== Drosophila melanogaster Cdlc2 – Dynein light chain 2, cytoplasmic ==

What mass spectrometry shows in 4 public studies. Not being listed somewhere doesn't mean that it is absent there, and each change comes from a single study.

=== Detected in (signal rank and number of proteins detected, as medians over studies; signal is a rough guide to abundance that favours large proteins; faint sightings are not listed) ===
testis [#270 of 5700 (1 study)]
female reproductive tract [#540 of 1700 (1 study)]
male accessory gland [#900 of 1500 (1 study)]

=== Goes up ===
fat body of third instar Drosophila melanogaster larvae | POLγ exonuclease-deficient mtDNA mutator vs tamas wild-type control | 2.5x (n=4)

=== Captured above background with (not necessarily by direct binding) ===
NeutrAvidin pull-downs of biotinylated proteins from fat body of Drosophila melanogaster larvae 0 h after wing imaginal disc ablation | Golgi Mgat2-TurboID vs lacZ without TurboID | 7.6x (n=3)
NeutrAvidin pull-downs of biotinylated proteins from fat body of Drosophila melanogaster larvae 0 h after wing imaginal disc ablation | cytosolic V5-TurboID vs lacZ without TurboID | 4.5x (n=3)